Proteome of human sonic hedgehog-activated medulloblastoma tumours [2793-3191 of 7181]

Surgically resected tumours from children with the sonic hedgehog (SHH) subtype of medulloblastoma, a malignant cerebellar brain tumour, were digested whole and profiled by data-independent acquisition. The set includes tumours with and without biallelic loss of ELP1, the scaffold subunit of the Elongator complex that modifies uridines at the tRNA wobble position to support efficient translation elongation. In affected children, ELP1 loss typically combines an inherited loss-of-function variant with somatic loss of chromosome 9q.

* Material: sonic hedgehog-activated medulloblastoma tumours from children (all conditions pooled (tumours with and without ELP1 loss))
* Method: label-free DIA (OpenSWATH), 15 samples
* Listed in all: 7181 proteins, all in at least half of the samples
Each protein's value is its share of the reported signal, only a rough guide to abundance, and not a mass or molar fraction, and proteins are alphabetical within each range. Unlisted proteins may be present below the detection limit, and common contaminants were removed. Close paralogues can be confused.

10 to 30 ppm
* ATP-binding cassette sub-family F member 2 (ABCF2)
* sn-1-specific diacylglycerol lipase ABHD11 (ABHD11)
* Abl interactor 1 (ABI1)
* BRISC complex subunit Abraxas 2 (ABRAXAS2)
* Ankyrin repeat- and BTB/POZ domain-containing protein 3 (ABTB3)
* Malonate--CoA ligase ACSF3, mitochondrial (ACSF3)
* Actin-related protein 3B (ACTR3B)
* Disintegrin and metalloproteinase domain-containing protein 10 (ADAM10)
* Arf-GAP with GTPase, ANK repeat and PH domain-containing protein 3 (AGAP3)
* Arf-GAP domain and FG repeat-containing protein 1 (AGFG1)
* 1-acyl-sn-glycerol-3-phosphate acyltransferase alpha (AGPAT1)
* Protein ELYS (AHCTF1)
* Transcription factor Gibbin (AHDC1)
* Aldo-keto reductase family 1 member C1 (AKR1C1)
* Ankyrin repeat and KH domain-containing protein 1 (ANKHD1)
* Apolipoprotein L2 (APOL2)
* Arf-GAP with Rho-GAP domain, ANK repeat and PH domain-containing protein 1 (ARAP1)
* ADP-ribosylation factor GTPase-activating protein 1 (ARFGAP1)
* ADP-ribosylation factor GTPase-activating protein 3 (ARFGAP3)
* Arfaptin-1 (ARFIP1)
* Rho GTPase-activating protein 5 (ARHGAP5)
* ADP-ribosylation factor-like protein 2-binding protein (ARL2BP)
* ADP-ribosylation factor-like protein 6-interacting protein 4 (ARL6IP4)
* Armadillo repeat-containing protein 6 (ARMC6)
* Damage-control phosphatase ARMT1 (ARMT1)
* Arpin (ARPIN)
* Beta-arrestin-1 (ARRB1)
* Arylsulfatase A (ARSA)
* Arylsulfatase B (ARSB)
* Splicing regulator ARVCF (ARVCF)
* ATPase family AAA domain-containing protein 3C (ATAD3C)
* Activating transcription factor 7-interacting protein 1 (ATF7IP)
* Plasma membrane calcium-transporting ATPase 2 (ATP2B2)
* V-type proton ATPase subunit G 1 (ATP6V1G1)
* V-type proton ATPase subunit G 2 (ATP6V1G2)
* BAG family molecular chaperone regulator 1 (BAG1)
* Basal cell adhesion molecule (BCAM)
* Lys-63-specific deubiquitinase BRCC36 (BRCC3)
* Bromodomain-containing protein 8 (BRD8)
* Serine/threonine-protein kinase BRSK2 (BRSK2)
* Protein C10 (C12orf57)
* C2 domain-containing protein 5 (C2CD5)
* Complement C5 (C5)
* Cell adhesion molecule 4 (CADM4)
* Calcium-dependent secretion activator 1 (CADPS)
* Calcium/calmodulin-dependent protein kinase type IV (CAMK4)
* Calpain small subunit 2 (CAPNS2)
* Probable cysteine--tRNA ligase, mitochondrial (CARS2)
* Core-binding factor subunit beta (CBFB)
* Coiled-coil and C2 domain-containing protein 1A (CC2D1A)
* Coiled-coil domain-containing protein 12 (CCDC12)
* Coiled-coil domain-containing protein 6 (CCDC6)
* Girdin (CCDC88A)
* Scavenger receptor cysteine-rich type 1 protein M130 (CD163)
* OX-2 membrane glycoprotein (CD200)
* CD44 antigen (CD44)
* Cyclin-dependent kinase 5 (CDK5)
* CDK5 regulatory subunit-associated protein 3 (CDK5RAP3)
* CCAAT/enhancer-binding protein zeta (CEBPZ)
* Cell cycle exit and neuronal differentiation protein 1 (CEND1)
* Centrosomal protein of 41 kDa (CEP41)
* Ceramide transfer protein (CERT1)
* Liver carboxylesterase 1 (CES1)
* Chromodomain-helicase-DNA-binding protein 3 (CHD3)
* Charged multivesicular body protein 1b (CHMP1B)
* Tetranectin (CLEC3B)
* CCR4-NOT transcription complex subunit 10 (CNOT10)
* Ciliary neurotrophic factor receptor subunit alpha (CNTFR)
* Conserved oligomeric Golgi complex subunit 2 (COG2)
* COMM domain-containing protein 3 (COMMD3)
* COMM domain-containing protein 9 (COMMD9)
* Ubiquinone biosynthesis monooxygenase COQ6, mitochondrial (COQ6)
* Cytochrome c oxidase copper chaperone (COX17)
* Oxygen-dependent coproporphyrinogen-III oxidase, mitochondrial (CPOX)
* Lambda-crystallin homolog (CRYL1)
* Casein kinase II subunit alpha' (CSNK2A2)
* Catenin delta-2 (CTNND2)
* Spliceosome-associated protein CWC27 homolog (CWC27)
* CWF19-like protein 1 (CWF19L1)
* Cytoplasmic FMR1-interacting protein 2 (CYFIP2)
* Death-associated protein 1 (DAP)
* Small ribosomal subunit protein mS29 (DAP3)
* DDB1- and CUL4-associated factor 1 (DCAF1)
* Protocadherin-16 (DCHS1)
* Probable ATP-dependent RNA helicase DDX27 (DDX27)
* Probable ATP-dependent RNA helicase DDX47 (DDX47)
* Deoxyhypusine synthase (DHPS)
* DNA methyltransferase 1-associated protein 1 (DMAP1)
* DmX-like protein 2 (DMXL2)
* DnaJ homolog subfamily B member 6 (DNAJB6)
* DnaJ homolog subfamily C member 10 (DNAJC10)
* DnaJ homolog subfamily C member 17 (DNAJC17)
* Dynamin-1 (DNM1)
* Developmentally-regulated GTP-binding protein 2 (DRG2)
* Dual specificity protein phosphatase 3 (DUSP3)
* Nondiscriminating glutamyl-tRNA synthetase EARS2, mitochondrial (EARS2)
* Transcription factor COE1 (EBF1)
* Probable rRNA-processing protein EBP2 (EBNA1BP2)
* Elongation factor 1-alpha 2 (EEF1A2)
* EGF-containing fibulin-like extracellular matrix protein 2 (EFEMP2)
* EF-hand domain-containing protein D2 (EFHD2)
* Translation initiation factor eIF2B subunit delta (EIF2B4)
* Eukaryotic translation initiation factor 3 subunit C-like protein (EIF3CL)
* EARP and GARP complex-interacting protein 1 (EIPR1)
* ER membrane protein complex subunit 2 (EMC2)
* Glutamyl aminopeptidase (ENPEP)
* Ephrin type-B receptor 2 (EPHB2)
* Epidermal growth factor receptor kinase substrate 8 (EPS8)
* ERI1 exoribonuclease 3 (ERI3)
* ERO1-like protein alpha (ERO1A)
* Exocyst complex component 3 (EXOC3)
* Exocyst complex component 5 (EXOC5)
* Exosome complex component RRP41 (EXOSC4)
* Exosome complex component RRP46 (EXOSC5)
* Exosome complex component RRP45 (EXOSC9)
* Oxaloacetate tautomerase FAHD2A, mitochondrial (FAHD2A)
* Protein FAM107B (FAM107B)
* Protein FAM114A2 (FAM114A2)
* Protein FAM184B (FAM184B)
* Protein FAM210B, mitochondrial (FAM210B)
* IgG receptor FcRn large subunit p51 (FCGRT)
* Fermitin family homolog 3 (FERMT3)
* Acidic fibroblast growth factor intracellular-binding protein (FIBP)
* Fibronectin type-III domain-containing protein 3A (FNDC3A)
* Protein FRG1 (FRG1)
* Grancalcin (GCA)
* Glutamine--fructose-6-phosphate aminotransferase [isomerizing] 1 (GFPT1)
* ADP-ribosylation factor-binding protein GGA1 (GGA1)
* Glucose-induced degradation protein 8 homolog (GID8)
* ARF GTPase-activating protein GIT2 (GIT2)
* Glycine dehydrogenase (decarboxylating), mitochondrial (GLDC)
* Mannose-1-phosphate guanylyltransferase regulatory subunit alpha (GMPPA)
* Glucosamine 6-phosphate N-acetyltransferase (GNPNAT1)
* Golgi membrane protein 1 (GOLM1)
* G-protein-signaling modulator 1 (GPSM1)
* Gasdermin-E (GSDME)
* Glutathione S-transferase Mu 1 (GSTM1)
* Transcription initiation factor IIA subunit 1 (GTF2A1)
* General transcription factor IIF subunit 2 (GTF2F2)
* General transcription factor II-I repeat domain-containing protein 2B (GTF2IRD2B)
* GDH/6PGL endoplasmic bifunctional protein (H6PD)
* HBS1-like protein (HBS1L)
* Holocytochrome c-type synthase (HCCS)
* Histone deacetylase 1 (HDAC1)
* 5'-deoxynucleotidase HDDC2 (HDDC2)
* E3 ubiquitin-protein ligase HECTD3 (HECTD3)
* Probable E3 ubiquitin-protein ligase HECTD4 (HECTD4)
* Probable E3 ubiquitin-protein ligase HERC4 (HERC4)
* Protein HGH1 homolog (HGH1)
* Huntingtin-interacting protein 1 (HIP1)
* HLA class I histocompatibility antigen, alpha chain E (HLA-E)
* Non-histone chromosomal protein HMG-17 (HMGN2)
* High mobility group nucleosome-binding domain-containing protein 5 (HMGN5)
* Heat shock 70 kDa protein 14 (HSPA14)
* Isocitrate dehydrogenase [NAD] subunit gamma, mitochondrial (IDH3G)
* 2-hydroxyacyl-CoA lyase 2 (ILVBL)
* Inosine-5'-monophosphate dehydrogenase 1 (IMPDH1)
* Integrator complex subunit 1 (INTS1)
* Integrator complex subunit 13 (INTS13)
* Immunoglobulin superfamily containing leucine-rich repeat protein (ISLR)
* Integrin alpha-6 (ITGA6)
* Bifunctional arginine demethylase and lysyl-hydroxylase JMJD6 (JMJD6)
* Kinesin-like protein KIF11 (KIF11)
* Kinesin-like protein KIF21B (KIF21B)
* Histone-lysine N-methyltransferase 2A (KMT2A)
* Importin subunit alpha-5 (KPNA1)
* L-2-hydroxyglutarate dehydrogenase, mitochondrial (L2HGDH)
* Ragulator complex protein LAMTOR5 (LAMTOR5)
* La-related protein 7 (LARP7)
* Protein lin-7 homolog C (LIN7C)
* Leucine-rich alpha-2-glycoprotein (LRG1)
* Protein LSM14 homolog A (LSM14A)
* Putative nucleotidyltransferase MAB21L1 (MAB21L1)
* Dual specificity mitogen-activated protein kinase kinase 2 (MAP2K2)
* Dual specificity mitogen-activated protein kinase kinase 3 (MAP2K3)
* MAP7 domain-containing protein 1 (MAP7D1)
* Mitogen-activated protein kinase 14 (MAPK14)
* Microtubule-associated protein RP/EB family member 3 (MAPRE3)
* Membrane-bound acylglycerophosphatidylinositol O-acyltransferase MBOAT7 (MBOAT7)
* Mini-chromosome maintenance complex-binding protein (MCMBP)
* NADP-dependent malic enzyme, mitochondrial (ME3)
* MTOR-associated protein MEAK7 (MEAK7)
* Mediator of RNA polymerase II transcription subunit 1 (MED1)
* Menin (MEN1)
* 7SK snRNA methylphosphate capping enzyme (MEPCE)
* N(6)-adenosine-methyltransferase non-catalytic subunit METTL14 (METTL14)
* Microfibrillar-associated protein 1 (MFAP1)
* Methylated-DNA--protein-cysteine methyltransferase (MGMT)
* Protein AF1q (MLLT11)
* ATPase MORC2 (MORC2)
* MORC family CW-type zinc finger protein 3 (MORC3)
* Large ribosomal subunit protein uL11m (MRPL11)
* Large ribosomal subunit protein uL13m (MRPL13)
* Large ribosomal subunit protein uL15m (MRPL15)
* Large ribosomal subunit protein uL24m (MRPL24)
* Large ribosomal subunit protein mL38 (MRPL38)
* Large ribosomal subunit protein uL4m (MRPL4)
* Large ribosomal subunit protein mL45 (MRPL45)
* Large ribosomal subunit protein mL46 (MRPL46)
* Small ribosomal subunit protein mS27 (MRPS27)
* Small ribosomal subunit protein mS35 (MRPS35)
* ATP synthase F(0) complex subunit 8 (MT-ATP8)
* NADH-ubiquinone oxidoreductase chain 1 (MT-ND1)
* Unconventional myosin-X (MYO10)
* Gamma-soluble NSF attachment protein (NAPG)
* Nicotinate phosphoribosyltransferase (NAPRT)
* Condensin complex subunit 1 (NCAPD2)
* Nuclear cap-binding protein subunit 3 (NCBP3)
* Cytoplasmic protein NCK2 (NCK2)
* NADH dehydrogenase [ubiquinone] 1 alpha subcomplex assembly factor 3 (NDUFAF3)
* NADH dehydrogenase [ubiquinone] 1 beta subcomplex subunit 4 (NDUFB4)
* NADH dehydrogenase [ubiquinone] 1 beta subcomplex subunit 5, mitochondrial (NDUFB5)
* Nucleoside diphosphate kinase 3 (NME3)
* Nucleolar protein 6 (NOL6)
* H/ACA ribonucleoprotein complex subunit 3 (NOP10)
* Neuroplastin (NPTN)
* GTPase NRas (NRAS)
* Nuclear receptor-binding protein (NRBP1)
* Nardilysin (NRDC)
* Neurexin-1 (NRXN1)
* 5'-nucleotidase domain-containing protein 1 (NT5DC1)
* 5'-nucleotidase (NT5E)
* NT-3 growth factor receptor (NTRK3)
* Tudor-interacting repair regulator protein (NUDT16L1)
* Bis(5'-nucleosyl)-tetraphosphatase [asymmetrical] (NUDT2)
* Nucleoporin Nup37 (NUP37)
* Nucleoporin p58/p45 (NUP58)
* 2'-5'-oligoadenylate synthase 3 (OAS3)
* Inositol polyphosphate 5-phosphatase OCRL (OCRL)
* Outer dense fiber protein 2 (ODF2)
* Opioid growth factor receptor (OGFR)
* Olfactomedin-like protein 3 (OLFML3)
* OTU domain-containing protein 7A (OTUD7A)
* Phosphofurin acidic cluster sorting protein 1 (PACS1)
* POZ-, AT hook-, and zinc finger-containing protein 1 (PATZ1)
* PAX3- and PAX7-binding protein 1 (PAXBP1)
* Pterin-4-alpha-carbinolamine dehydratase (PCBD1)
* Poly(rC)-binding protein 4 (PCBP4)
* Pericentriolar material 1 protein (PCM1)
* Dual specificity calcium/calmodulin-dependent 3',5'-cyclic nucleotide phosphodiesterase 1C (PDE1C)
* Platelet-derived growth factor receptor beta (PDGFRB)
* Pescadillo homolog (PES1)
* Peroxisomal biogenesis factor 19 (PEX19)
* Peroxisomal targeting signal 1 receptor (PEX5)
* PHD finger protein 3 (PHF3)
* PHD finger protein 6 (PHF6)
* Peptidyl-prolyl cis-trans isomerase NIMA-interacting 4 (PIN4)
* Serine/threonine-protein kinase N2 (PKN2)
* 1-phosphatidylinositol 4,5-bisphosphate phosphodiesterase beta-4 (PLCB4)
* Inactive phospholipase C-like protein 2 (PLCL2)
* Plasminogen receptor (KT) (PLGRKT)
* Multifunctional procollagen lysine hydroxylase and glycosyltransferase LH3 (PLOD3)
* Plexin-A3 (PLXNA3)
* Plexin-C1 (PLXNC1)
* Xaa-Arg dipeptidase (PM20D2)
* Protein O-glucosyltransferase 2 (POGLUT2)
* DNA-directed RNA polymerases I and III subunit RPAC1 (POLR1C)
* DNA-directed RNA polymerase II subunit RPB4 (POLR2D)
* DNA-directed RNA polymerases I, II, and III subunit RPABC3 (POLR2H)
* DNA-directed RNA polymerase II subunit RPB9 (POLR2I)
* Serine/threonine-protein phosphatase 1 regulatory subunit 10 (PPP1R10)
* Protein phosphatase 1 regulatory subunit 12C (PPP1R12C)
* Phostensin (PPP1R18)
* Protein phosphatase 1 regulatory subunit 21 (PPP1R21)
* Serine/threonine-protein phosphatase 2A 56 kDa regulatory subunit gamma isoform (PPP2R5C)
* Serine/threonine-protein phosphatase 2B catalytic subunit gamma isoform (PPP3CC)
* Serine/threonine-protein phosphatase 4 regulatory subunit 1 (PPP4R1)
* cAMP-dependent protein kinase catalytic subunit alpha (PRKACA)
* Pre-mRNA-splicing factor 38B (PRPF38B)
* Prostacyclin synthase (PTGIS)
* Tyrosine-protein phosphatase non-receptor type 1 (PTPN1)
* Tyrosine-protein phosphatase non-receptor type 12 (PTPN12)
* Receptor-type tyrosine-protein phosphatase alpha (PTPRA)
* Pseudouridine-5'-phosphatase (PUDP)
* Pseudouridylate synthase 1 homolog (PUS1)
* Periodic tryptophan protein 2 homolog (PWP2)
* Pyrroline-5-carboxylate reductase 3 (PYCR3)
* Queuine tRNA-ribosyltransferase accessory subunit 2 (QTRT2)
* Ras-related protein Rab-13 (RAB13)
* Ras-related protein Rab-8B (RAB8B)
* Rab GTPase-activating protein 1 (RABGAP1)
* RNA binding protein fox-1 homolog 3 (RBFOX3)
* Probable RNA-binding protein 23 (RBM23)
* RNA-binding protein 27 (RBM27)
* Retinol-binding protein 4 (RBP4)
* Retinol dehydrogenase 14 (RDH14)
* RAB11-binding protein RELCH (RELCH)
* Reelin (RELN)
* Reticulophagy regulator 3 (RETREG3)
* Replication factor C subunit 1 (RFC1)
* Rho-related GTP-binding protein RhoG (RHOG)
* Ribonuclease T2 (RNASET2)
* E3 ubiquitin-protein ligase RNF114 (RNF114)
* RING finger protein 214 (RNF214)
* E3 ubiquitin-protein ligase RNF220 (RNF220)
* E3 ubiquitin-protein ligase RNF31 (RNF31)
* RNA polymerase II-associated protein 3 (RPAP3)
* Ribulose-phosphate 3-epimerase (RPE)
* Ribose-5-phosphate isomerase (RPIA)
* Large ribosomal subunit protein eL14 (RPL14)
* Large ribosomal subunit protein eL20 (RPL18A)
* Large ribosomal subunit protein eL21 (RPL21)
* Large ribosomal subunit protein eL24 (RPL24)
* Large ribosomal subunit protein eL33 (RPL35A)
* Ribonuclease P protein subunit p30 (RPP30)
* Small ribosomal subunit protein eS26 (RPS26)
* Regulatory-associated protein of mTOR (RPTOR)
* SAP30-binding protein (SAP30BP)
* SR-related and CTD-associated factor 8 (SCAF8)
* Selenocysteine lyase (SCLY)
* Protein transport protein Sec24A (SEC24A)
* Protein transport protein Sec61 subunit beta (SEC61B)
* Selenoprotein F (SELENOF)
* Semaphorin-7A (SEMA7A)
* Leukocyte elastase inhibitor (SERPINB1)
* Serpin B9 (SERPINB9)
* Histone-lysine N-methyltransferase SETD1A (SETD1A)
* Histone-lysine N-methyltransferase SETMAR (SETMAR)
* Sideroflexin-3 (SFXN3)
* Small glutamine-rich tetratricopeptide repeat-containing protein beta (SGTB)
* SH3 and PX domain-containing protein 2B (SH3PXD2B)
* Serine hydroxymethyltransferase, cytosolic (SHMT1)
* NAD-dependent protein deacetylase sirtuin-2 (SIRT2)
* Solute carrier family 12 member 2 (SLC12A2)
* Neutral amino acid transporter B(0) (SLC1A5)
* Kanadaptin (SLC4A1AP)
* SAFB-like transcription modulator (SLTM)
* SWI/SNF-related matrix-associated actin-dependent regulator of chromatin subfamily A member 1 (SMARCA1)
* SWI/SNF-related matrix-associated actin-dependent regulator of chromatin subfamily A containing DEAD/H box 1 (SMARCAD1)
* Protein-lysine N-trimethyltransferase SMYD5 (SMYD5)
* Synaptosomal-associated protein 29 (SNAP29)
* Alpha-synuclein (SNCA)
* Beta-2-syntrophin (SNTB2)
* Sorting nexin-4 (SNX4)
* Sorting nexin-9 (SNX9)
* Vinexin (SORBS3)
* Signal peptidase complex subunit 3 (SPCS3)
* Msx2-interacting protein (SPEN)
* Sulfide:quinone oxidoreductase, mitochondrial (SQOR)
* Proto-oncogene tyrosine-protein kinase Src (SRC)
* SLIT-ROBO Rho GTPase-activating protein 3 (SRGAP3)
* RNA polymerase II subunit A C-terminal domain phosphatase SSU72 (SSU72)
* Double-stranded RNA-binding protein Staufen homolog 2 (STAU2)
* Striatin-interacting protein 1 (STRIP1)
* Syntaxin-1B (STX1B)
* Syntaxin-6 (STX6)
* Synaptotagmin-1 (SYT1)
* TGF-beta-activated kinase 1 and MAP3K7-binding protein 1 (TAB1)
* TATA-binding protein-associated factor 2N (TAF15)
* Threonine--tRNA ligase 2, cytoplasmic (TARS3)
* TBC1 domain family member 13 (TBC1D13)
* Transducin beta-like protein 2 (TBL2)
* Transcription elongation factor A protein-like 3 (TCEAL3)
* Telomeric repeat-binding factor 2 (TERF2)
* Transforming growth factor beta-1-induced transcript 1 protein (TGFB1I1)
* THO complex subunit 5 (THOC5)
* Thrombospondin type-1 domain-containing protein 7A (THSD7A)
* Metalloproteinase inhibitor 2 (TIMP2)
* Translation machinery-associated protein 16 (TMA16)
* Transmembrane protein 11, mitochondrial (TMEM11)
* Trimethyllysine dioxygenase, mitochondrial (TMLHE)
* Thymosin beta-10 (TMSB10)
* TRAF2 and NCK-interacting protein kinase (TNIK)
* Putative tenascin-XA (TNXA)
* Trafficking protein particle complex subunit 8 (TRAPPC8)
* Transcription intermediary factor 1-alpha (TRIM24)
* Thyroid receptor-interacting protein 6 (TRIP6)
* tRNA (guanine(26)-N(2))-dimethyltransferase (TRMT1)
* tRNA (adenine(58)-N(1))-methyltransferase non-catalytic subunit TRM6 (TRMT6)
* Tuberin (TSC2)
* Tetratricopeptide repeat protein 1 (TTC1)
* Tetratricopeptide repeat protein 28 (TTC28)
* Thioredoxin, mitochondrial (TXN2)
* UDP-N-acetylhexosamine pyrophosphorylase (UAP1)
* Ubiquitin-conjugating enzyme E2 E1 (UBE2E1)
* Ubiquitin conjugation factor E4 B (UBE4B)
* UBX domain-containing protein 4 (UBXN4)
* UBX domain-containing protein 6 (UBXN6)
* Protein unc-119 homolog B (UNC119B)
* Ubiquitin carboxyl-terminal hydrolase 19 (USP19)
* Ubiquitin carboxyl-terminal hydrolase 24 (USP24)
* Ubiquitin carboxyl-terminal hydrolase 8 (USP8)
* Deubiquitinating protein VCPIP1 (VCPIP1)
* Vitamin K epoxide reductase complex subunit 1 (VKORC1)
* Vacuolar protein sorting-associated protein 33A (VPS33A)
* Vacuolar protein sorting-associated protein 33B (VPS33B)
* Syndetin (VPS50)
* Vacuolar protein sorting-associated protein 51 homolog (VPS51)
* Vacuolar protein sorting-associated protein 53 homolog (VPS53)
* WD repeat-containing protein 11 (WDR11)
* WD repeat-containing protein 7 (WDR7)
* WD repeat-containing protein 91 (WDR91)
* Serine/threonine-protein kinase WNK1 (WNK1)
* Exportin-4 (XPO4)
* Tyrosine--tRNA ligase, mitochondrial (YARS2)
* YTH domain-containing protein 1 (YTHDC1)
* Zinc finger CCCH domain-containing protein 18 (ZC3H18)
* Zinc finger CCCH-type antiviral protein 1 (ZC3HAV1)
* Zinc finger and SCAN domain-containing protein 18 (ZSCAN18)